# OsJ_17967 (Uncharacterized protein), Oryza sativa

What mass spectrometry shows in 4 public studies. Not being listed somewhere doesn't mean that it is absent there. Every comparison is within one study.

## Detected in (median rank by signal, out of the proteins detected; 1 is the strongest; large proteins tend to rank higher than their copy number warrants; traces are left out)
* leaf; no. 150 of 7800 (3 studies, 32 to 320)
* seed; no. 240 of 6000 (1 study)
* cultured cells; no. 900 of 1900 (1 study)

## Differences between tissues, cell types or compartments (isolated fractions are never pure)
* seed vs leaf — Oryza sativa — 1.9-fold higher (n=3)